Title: Equus caballus CIRBP (Cold-inducible RNA-binding protein) [A0A3Q2HDW9]

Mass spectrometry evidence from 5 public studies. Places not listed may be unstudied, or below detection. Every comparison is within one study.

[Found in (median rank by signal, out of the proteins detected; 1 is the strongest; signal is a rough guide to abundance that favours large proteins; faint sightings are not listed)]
  superficial digital flexor tendon | rank 470 of 4600 (1 study)
  deep digital flexor tendon | rank 610 of 3900 (1 study)
  endometrium | rank 480 of 2000 (1 study)
  common digital extensor tendon | rank 690 of 3800 (1 study)
  articular cartilage | rank 890 of 3000 (1 study)
  right atrium | rank 1700 of 3000 (1 study)
  left atrium | rank 1700 of 2800 (2 studies, 1600 to 1800)
  left ventricle | rank 1900 of 2700 (1 study)

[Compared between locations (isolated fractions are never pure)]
  superficial digital flexor tendon vs common digital extensor tendon, in Equus caballus: 1.7× higher (n=19)